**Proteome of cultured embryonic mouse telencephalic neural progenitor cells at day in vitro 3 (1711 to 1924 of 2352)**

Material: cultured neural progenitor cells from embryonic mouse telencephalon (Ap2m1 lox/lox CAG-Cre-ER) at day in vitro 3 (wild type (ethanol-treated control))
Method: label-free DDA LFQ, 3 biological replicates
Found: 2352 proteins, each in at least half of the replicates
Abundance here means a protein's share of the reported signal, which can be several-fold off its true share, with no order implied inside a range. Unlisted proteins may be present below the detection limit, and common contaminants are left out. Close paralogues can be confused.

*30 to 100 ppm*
{"Symbol": "Arl1", "Description": "ADP-ribosylation factor-like protein 1"}
{"Symbol": "Col5a2", "Description": "Collagen alpha-2(V) chain"}
{"Symbol": "Denr", "Description": "Density-regulated protein"}
{"Symbol": "Dhx29", "Description": "ATP-dependent RNA helicase DHX29"}
{"Symbol": "Eif2b5", "Description": "Translation initiation factor eIF2B subunit epsilon"}
{"Symbol": "Gamt", "Description": "Guanidinoacetate N-methyltransferase"}
{"Symbol": "Leo1", "Description": "RNA polymerase-associated protein LEO1"}
{"Symbol": "Nup35", "Description": "Nucleoporin NUP35"}
{"Symbol": "Nup88", "Description": "Nuclear pore complex protein Nup88"}
{"Symbol": "Pdlim7", "Description": "PDZ and LIM domain protein 7"}
{"Symbol": "Rnf214", "Description": "RING finger protein 214"}
{"Symbol": "Sec16a", "Description": "Protein transport protein Sec16A"}
{"Symbol": "Stn1", "Description": "CST complex subunit STN1"}
{"Symbol": "Surf4", "Description": "Surfeit locus protein 4"}
{"Symbol": "Ubl5", "Description": "Ubiquitin-like protein 5"}
{"Symbol": "Vta1", "Description": "Vacuolar protein sorting-associated protein VTA1 homolog"}
{"Symbol": "Wac", "Description": "WW domain-containing adapter protein with coiled-coil"}

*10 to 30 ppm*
{"Gene": "Abi1", "Protein": "Abl interactor 1"}
{"Gene": "Agap3", "Protein": "Arf-GAP with GTPase, ANK repeat and PH domain-containing protein 3"}
{"Gene": "Ago1", "Protein": "Protein argonaute-1"}
{"Gene": "Ahsa2", "Protein": "Activator of 90 kDa heat shock protein ATPase homolog 2"}
{"Gene": "Akr1b8", "Protein": "Aldose reductase-related protein 2"}
{"Gene": "Akt2", "Protein": "RAC-beta serine/threonine-protein kinase"}
{"Gene": "Amph", "Protein": "Amphiphysin"}
{"Gene": "Ap3b2", "Protein": "AP-3 complex subunit beta-2"}
{"Gene": "Arhgdib", "Protein": "Rho GDP-dissociation inhibitor 2"}
{"Gene": "Arrb1", "Protein": "Beta-arrestin-1"}
{"Gene": "Asah1", "Protein": "Acid ceramidase"}
{"Gene": "Atg3", "Protein": "Ubiquitin-like-conjugating enzyme ATG3"}
{"Gene": "Bccip", "Protein": "BRCA2 and CDKN1A-interacting protein"}
{"Gene": "Bop1", "Protein": "Ribosome biogenesis protein BOP1"}
{"Gene": "Brcc3", "Protein": "Lys-63-specific deubiquitinase BRCC36"}
{"Gene": "Brk1", "Protein": "Protein BRICK1"}
{"Gene": "Bud31", "Protein": "Protein BUD31 homolog"}
{"Gene": "Bysl", "Protein": "Bystin"}
{"Gene": "Cap2", "Protein": "Adenylyl cyclase-associated protein 2"}
{"Gene": "Capns1", "Protein": "Calpain small subunit 1"}
{"Gene": "Casp6", "Protein": "Caspase-6"}
{"Gene": "Cbs", "Protein": "Cystathionine beta-synthase"}
{"Gene": "Ccdc22", "Protein": "Coiled-coil domain-containing protein 22"}
{"Gene": "Ccdc25", "Protein": "Coiled-coil domain-containing protein 25"}
{"Gene": "Ccnk", "Protein": "Cyclin-K"}
{"Gene": "Cdk11b", "Protein": "Cyclin-dependent kinase 11B"}
{"Gene": "Cdk9", "Protein": "Cyclin-dependent kinase 9"}
{"Gene": "Chmp5", "Protein": "Charged multivesicular body protein 5"}
{"Gene": "Ciao1", "Protein": "Probable cytosolic iron-sulfur protein assembly protein CIAO1"}
{"Gene": "Cnot2", "Protein": "CCR4-NOT transcription complex subunit 2"}
{"Gene": "Cnot3", "Protein": "CCR4-NOT transcription complex subunit 3"}
{"Gene": "Col26a1", "Protein": "Collagen alpha-1(XXVI) chain"}
{"Gene": "Col5a1", "Protein": "Collagen alpha-1(V) chain"}
{"Gene": "Col6a2", "Protein": "Collagen alpha-2(VI) chain"}
{"Gene": "Coro2b", "Protein": "Coronin-2B"}
{"Gene": "Cpe", "Protein": "Carboxypeptidase E"}
{"Gene": "Cplx2", "Protein": "Complexin-2"}
{"Gene": "Crot", "Protein": "Peroxisomal carnitine O-octanoyltransferase"}
{"Gene": "Crtap", "Protein": "Cartilage-associated protein"}
{"Gene": "Cryz", "Protein": "Quinone oxidoreductase"}
{"Gene": "Csnk1a1", "Protein": "Casein kinase I isoform alpha"}
{"Gene": "Cul7", "Protein": "Cullin-7"}
{"Gene": "Cwc15", "Protein": "Spliceosome-associated protein CWC15 homolog"}
{"Gene": "Dctn6", "Protein": "Dynactin subunit 6"}
{"Gene": "Dhx30", "Protein": "ATP-dependent RNA helicase DHX30"}
{"Gene": "Dlst", "Protein": "Dihydrolipoyllysine-residue succinyltransferase component of 2-oxoglutarate dehydrogenase complex, mitochondrial"}
{"Gene": "Dnajc9", "Protein": "DnaJ homolog subfamily C member 9"}
{"Gene": "Dpy30", "Protein": "Protein dpy-30 homolog"}
{"Gene": "Eif2b4", "Protein": "Translation initiation factor eIF2B subunit delta"}
{"Gene": "Elp6", "Protein": "Elongator complex protein 6"}
{"Gene": "Emc8", "Protein": "ER membrane protein complex subunit 8"}
{"Gene": "Eny2", "Protein": "Transcription and mRNA export factor ENY2"}
{"Gene": "Ergic1", "Protein": "Endoplasmic reticulum-Golgi intermediate compartment protein 1"}
{"Gene": "Ero1a", "Protein": "ERO1-like protein alpha"}
{"Gene": "Exosc4", "Protein": "Exosome complex component RRP41"}
{"Gene": "Exosc5", "Protein": "Exosome complex component RRP46"}
{"Gene": "Fkbp15", "Protein": "FK506-binding protein 15"}
{"Gene": "Fkbp5", "Protein": "Peptidyl-prolyl cis-trans isomerase FKBP5"}
{"Gene": "Fsd1", "Protein": "Fibronectin type III and SPRY domain-containing protein 1"}
{"Gene": "Fsd1l", "Protein": "FSD1-like protein"}
{"Gene": "Fstl1", "Protein": "Follistatin-related protein 1"}
{"Gene": "Fxr2", "Protein": "RNA-binding protein FXR2"}
{"Gene": "Gabarapl2", "Protein": "Gamma-aminobutyric acid receptor-associated protein-like 2"}
{"Gene": "Gak", "Protein": "Cyclin-G-associated kinase"}
{"Gene": "Gar1", "Protein": "H/ACA ribonucleoprotein complex subunit 1"}
{"Gene": "Gatd1", "Protein": "Glutamine amidotransferase-like class 1 domain-containing protein 1"}
{"Gene": "Gclm", "Protein": "Glutamate--cysteine ligase regulatory subunit"}
{"Gene": "Get4", "Protein": "Golgi to ER traffic protein 4 homolog"}
{"Gene": "Gigyf2", "Protein": "GRB10-interacting GYF protein 2"}
{"Gene": "Gmppa", "Protein": "Mannose-1-phosphate guanylyltransferase regulatory subunit alpha"}
{"Gene": "Gmpr2", "Protein": "GMP reductase 2"}
{"Gene": "Gnao1", "Protein": "Guanine nucleotide-binding protein G(o) subunit alpha"}
{"Gene": "Gng2", "Protein": "Guanine nucleotide-binding protein G(I)/G(S)/G(O) subunit gamma-2"}
{"Gene": "Gnl1", "Protein": "Guanine nucleotide-binding protein-like 1"}
{"Gene": "Golga3", "Protein": "Golgin subfamily A member 3"}
{"Gene": "Grb10", "Protein": "Growth factor receptor-bound protein 10"}
{"Gene": "Grwd1", "Protein": "Glutamate-rich WD repeat-containing protein 1"}
{"Gene": "Gss", "Protein": "Glutathione synthetase"}
{"Gene": "Gtf2e1", "Protein": "General transcription factor IIE subunit 1"}
{"Gene": "Gtf3c4", "Protein": "General transcription factor 3C polypeptide 4"}
{"Gene": "Gtpbp4", "Protein": "GTP-binding protein 4"}
{"Gene": "Gys1", "Protein": "Glycogen [starch] synthase, muscle"}
{"Gene": "Hadh", "Protein": "Hydroxyacyl-coenzyme A dehydrogenase, mitochondrial"}
{"Gene": "Hectd1", "Protein": "E3 ubiquitin-protein ligase HECTD1"}
{"Gene": "Herc4", "Protein": "Probable E3 ubiquitin-protein ligase HERC4"}
{"Gene": "Hexim1", "Protein": "Protein HEXIM1"}
{"Gene": "Iah1", "Protein": "Isoamyl acetate-hydrolyzing esterase 1 homolog"}
{"Gene": "Igf2r", "Protein": "Cation-independent mannose-6-phosphate receptor"}
{"Gene": "Islr", "Protein": "Immunoglobulin superfamily containing leucine-rich repeat protein"}
{"Gene": "Iws1", "Protein": "Protein IWS1 homolog"}
{"Gene": "Kcmf1", "Protein": "E3 ubiquitin-protein ligase KCMF1"}
{"Gene": "Kif15", "Protein": "Kinesin-like protein KIF15"}
{"Gene": "Kif3b/Kif3c", "Protein": "Kinesin-like protein KIF3B"}
{"Gene": "Kifbp", "Protein": "KIF-binding protein"}
{"Gene": "Klc4", "Protein": "Kinesin light chain 4"}
{"Gene": "Lancl2", "Protein": "LanC-like protein 2"}
{"Gene": "Larp7", "Protein": "La-related protein 7"}
{"Gene": "Mapk10/Mapk9", "Protein": "Mitogen-activated protein kinase 10"}
{"Gene": "Mpst", "Protein": "3-mercaptopyruvate sulfurtransferase"}
{"Gene": "Mycbp", "Protein": "c-Myc-binding protein"}
{"Gene": "Nagk", "Protein": "N-acetyl-D-glucosamine kinase"}
{"Gene": "Napg", "Protein": "Gamma-soluble NSF attachment protein"}
{"Gene": "Ncan", "Protein": "Neurocan core protein"}
{"Gene": "Ncaph", "Protein": "Condensin complex subunit 2"}
{"Gene": "Nedd4l", "Protein": "E3 ubiquitin-protein ligase NEDD4-like"}
{"Gene": "Nelfb", "Protein": "Negative elongation factor B"}
{"Gene": "Nenf", "Protein": "Neudesin"}
{"Gene": "Nfix", "Protein": "Nuclear factor 1 X-type"}
{"Gene": "Nhp2", "Protein": "H/ACA ribonucleoprotein complex subunit 2"}
{"Gene": "Nip7", "Protein": "60S ribosome subunit biogenesis protein NIP7 homolog"}
{"Gene": "Nipbl", "Protein": "Nipped-B-like protein"}
{"Gene": "Nmt2", "Protein": "Glycylpeptide N-tetradecanoyltransferase 2"}
{"Gene": "Nudcd1", "Protein": "NudC domain-containing protein 1"}
{"Gene": "Nudcd3", "Protein": "NudC domain-containing protein 3"}
{"Gene": "Nup43", "Protein": "Nucleoporin Nup43"}
{"Gene": "Nvl", "Protein": "Nuclear valosin-containing protein-like"}
{"Gene": "Nxf1", "Protein": "Nuclear RNA export factor 1"}
{"Gene": "Obsl1", "Protein": "Obscurin-like protein 1"}
{"Gene": "Osbpl1a", "Protein": "Oxysterol-binding protein-related protein 1"}
{"Gene": "Osbpl9", "Protein": "Oxysterol-binding protein-related protein 9"}
{"Gene": "Osgep", "Protein": "tRNA N6-adenosine threonylcarbamoyltransferase"}
{"Gene": "P3h1", "Protein": "Prolyl 3-hydroxylase 1"}
{"Gene": "Pacs1", "Protein": "Phosphofurin acidic cluster sorting protein 1"}
{"Gene": "Pak1ip1", "Protein": "p21-activated protein kinase-interacting protein 1"}
{"Gene": "Pakap", "Protein": "PALM2-AKAP2 fusion protein"}
{"Gene": "Pcbp4", "Protein": "Poly(rC)-binding protein 4"}
{"Gene": "Pde12", "Protein": "2',5'-phosphodiesterase 12"}
{"Gene": "Phax", "Protein": "Phosphorylated adapter RNA export protein"}
{"Gene": "Phb2", "Protein": "Prohibitin-2"}
{"Gene": "Plod1", "Protein": "Procollagen-lysine,2-oxoglutarate 5-dioxygenase 1"}
{"Gene": "Pmm2", "Protein": "Phosphomannomutase 2"}
{"Gene": "Pnkp", "Protein": "Bifunctional polynucleotide phosphatase/kinase"}
{"Gene": "Pogz", "Protein": "Pogo transposable element with ZNF domain"}
{"Gene": "Postn", "Protein": "Periostin"}
{"Gene": "Ppfia2", "Protein": "Liprin-alpha-2"}
{"Gene": "Ppm1f", "Protein": "Protein phosphatase 1F"}
{"Gene": "Ppp4r1", "Protein": "Serine/threonine-protein phosphatase 4 regulatory subunit 1"}
{"Gene": "Prepl", "Protein": "Prolyl endopeptidase-like"}
{"Gene": "Prrc1", "Protein": "Protein PRRC1"}
{"Gene": "Prune1", "Protein": "Exopolyphosphatase PRUNE1"}
{"Gene": "Psmg3", "Protein": "Proteasome assembly chaperone 3"}
{"Gene": "Pxn", "Protein": "Paxillin"}
{"Gene": "Pym1", "Protein": "Partner of Y14 and mago"}
{"Gene": "Rab3a", "Protein": "Ras-related protein Rab-3A"}
{"Gene": "Rbm15", "Protein": "RNA-binding protein 15"}
{"Gene": "Relch", "Protein": "RAB11-binding protein RELCH"}
{"Gene": "Ric8a", "Protein": "Chaperone Ric-8A"}
{"Gene": "Rnaseh2a", "Protein": "Ribonuclease H2 subunit A"}
{"Gene": "Rnf40", "Protein": "E3 ubiquitin-protein ligase BRE1B"}
{"Gene": "Sbds", "Protein": "Ribosome maturation protein SBDS"}
{"Gene": "Sec24a", "Protein": "Protein transport protein Sec24A"}
{"Gene": "Setd3", "Protein": "Actin-histidine N-methyltransferase"}
{"Gene": "Smndc1", "Protein": "Survival of motor neuron-related-splicing factor 30"}
{"Gene": "Spats2", "Protein": "Spermatogenesis-associated serine-rich protein 2"}
{"Gene": "Sqstm1", "Protein": "Sequestosome-1"}
{"Gene": "Ss18l1", "Protein": "Calcium-responsive transactivator"}
{"Gene": "Ssu72", "Protein": "RNA polymerase II subunit A C-terminal domain phosphatase SSU72"}
{"Gene": "Stk24", "Protein": "Serine/threonine-protein kinase 24"}
{"Gene": "Stk39", "Protein": "STE20/SPS1-related proline-alanine-rich protein kinase"}
{"Gene": "Strip1", "Protein": "Striatin-interacting protein 1"}
{"Gene": "Stx12", "Protein": "Syntaxin-12"}
{"Gene": "Svil", "Protein": "Supervillin"}
{"Gene": "Syn1", "Protein": "Synapsin-1"}
{"Gene": "Synj1", "Protein": "Synaptojanin-1"}
{"Gene": "Tbc1d15", "Protein": "TBC1 domain family member 15"}
{"Gene": "Tbl3", "Protein": "Transducin beta-like protein 3"}
{"Gene": "Tceal5", "Protein": "Transcription elongation factor A protein-like 5"}
{"Gene": "Thoc1", "Protein": "THO complex subunit 1"}
{"Gene": "Thoc2", "Protein": "THO complex subunit 2"}
{"Gene": "Thoc3", "Protein": "THO complex subunit 3"}
{"Gene": "Thoc6", "Protein": "THO complex subunit 6 homolog"}
{"Gene": "Thoc7", "Protein": "THO complex subunit 7 homolog"}
{"Gene": "Tln2", "Protein": "Talin-2"}
{"Gene": "Tmed9", "Protein": "Transmembrane emp24 domain-containing protein 9"}
{"Gene": "Tnfaip8", "Protein": "Tumor necrosis factor alpha-induced protein 8"}
{"Gene": "Tns3", "Protein": "Tensin-3"}
{"Gene": "Ttn", "Protein": "Titin"}
{"Gene": "Ube2e3", "Protein": "Ubiquitin-conjugating enzyme E2 E3"}
{"Gene": "Ube2h", "Protein": "Ubiquitin-conjugating enzyme E2 H"}
{"Gene": "Ube2v2", "Protein": "Ubiquitin-conjugating enzyme E2 variant 2"}
{"Gene": "Vac14", "Protein": "Protein VAC14 homolog"}
{"Gene": "Vps28", "Protein": "Vacuolar protein sorting-associated protein 28 homolog"}
{"Gene": "Vps36", "Protein": "Vacuolar protein-sorting-associated protein 36"}
{"Gene": "Vps4a", "Protein": "Vacuolar protein sorting-associated protein 4A"}
{"Gene": "Vps4b", "Protein": "Vacuolar protein sorting-associated protein 4B"}
{"Gene": "Vwa5a", "Protein": "von Willebrand factor A domain-containing protein 5A"}
{"Gene": "Wapl", "Protein": "Wings apart-like protein homolog"}
{"Gene": "Wdr47", "Protein": "WD repeat-containing protein 47"}
{"Gene": "Wiz", "Protein": "Protein Wiz"}
{"Gene": "Xpot", "Protein": "Exportin-T"}
{"Gene": "Yap1", "Protein": "Transcriptional coactivator YAP1"}
{"Gene": "Ythdf1", "Protein": "YTH domain-containing family protein 1"}
{"Gene": "Zmat2", "Protein": "Zinc finger matrin-type protein 2"}
{"Gene": "Zmiz1", "Protein": "Zinc finger MIZ domain-containing protein 1"}
{"Gene": "Znf428", "Protein": "Zinc finger protein 428"}
{"Gene": "Znf638", "Protein": "Zinc finger protein 638"}
{"Gene": "Zpr1", "Protein": "Zinc finger protein ZPR1"}